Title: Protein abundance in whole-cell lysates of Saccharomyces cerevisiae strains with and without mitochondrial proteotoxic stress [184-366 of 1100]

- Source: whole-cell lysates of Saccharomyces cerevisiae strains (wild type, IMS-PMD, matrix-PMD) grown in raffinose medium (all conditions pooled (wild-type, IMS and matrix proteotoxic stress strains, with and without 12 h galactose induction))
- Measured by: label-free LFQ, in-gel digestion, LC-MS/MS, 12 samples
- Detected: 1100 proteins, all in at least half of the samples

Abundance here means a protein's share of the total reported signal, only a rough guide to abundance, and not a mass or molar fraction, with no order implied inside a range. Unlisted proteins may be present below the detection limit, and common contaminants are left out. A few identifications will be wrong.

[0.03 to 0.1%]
AAP1; ABF2; ADE1; ADE3; ADE6; ADH3; AIP1; ALA1; APE1; APE3; ARC1.
ARF1; ARG1; ARO4; ASN2; ATP3; ATP4; ATP5; BAT2; BFR1; BGL2; BMH2.
CDC60; CLC1; COX6; CPR3; CPR6; DAK1; DUG1; EDE1; EGD1; EMI2; ERG13.
FRD1; FUM1; GAD1; GAS1; GLC3; GLN1; GLN4; GPD1; GPP1; GRE3; GRX1.
GUK1; GUS1; GVP36; HEM2; HMF1; HNT1; HSP12; HSP82; HTA2/HTA1; HXT6; IDI1.
ILS1; ILV3; IMD3/IMD2; KGD2; KRS1; LAT1; LSC1; LSC2; LYS21; MIR1; MRP8.
MSC1; NPT1; NTF2; OM45; PAA1; PBI2; PDA1; PFY1; PNC1; PRB1; PRX1.
RDL1; RGI1; RHO1; RPL11B/RPL11A; RPL14A; RPL15A; RPL16A; RPL18B/RPL18A; RPL19B/RPL19A; RPL1B/RPL1A; RPL21A.
RPL22A; RPL23B/RPL23A; RPL24A; RPL28; RPL32; RPL33A; RPL35B/RPL35A; RPL43B/RPL43A; RPP1B; RPP2A; RPS11B/RPS11A.
RPS15; RPS1A; RPS2; RPS21B; RPS25A/RPS25B; RPS26B; RPS27B/RPS27A; RPS28B; RPS7B; SAM1; SAR1.
SBA1; SBP1; SDH1; SEC14; SEC53; SGT2; SHM1; SPE3; SSB1; SSZ1; TEF4.
TFS1; THS1; TPS1; TSL1; TUF1; TY1B-DR6/TY1B-PR1/TY1B-ER1/…; UGA1; VMA4; YCP4; YDJ1; YEF3.
YMR099C; YMR226C; YNL134C; YPR1; ZEO1.

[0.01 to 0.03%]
ACC1; ADE12; ADE16; AGX1; ALD2; APE4; ARG4; ATP7; BDH1; CAM1; CAR2; CPR5; CYC1; DED81; ERG6; FRS1; FRS2; GDI1; GLR1.
GRX2; HIS1; HIS4; HRI1; LEU2; LIA1; LYS12; PDX3; PMI40; POL30; PRE10; PRE5; PRE9; RAD23; RIB4; RPL16B; SCL1; SEC13; SER1.
SIS1; SUB2; SUC2; URA1; URA2; URA5; YPT1; YRB1.